## TG 8:0_14:0_18:1

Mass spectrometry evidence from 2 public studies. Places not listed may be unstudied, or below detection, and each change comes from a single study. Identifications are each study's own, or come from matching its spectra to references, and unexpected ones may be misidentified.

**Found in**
* brown adipose tissue (Mus musculus) — 1 study
* white adipose tissue (Mus musculus) — 1 study
* bone marrow myeloid cells (Mus musculus) — 1 study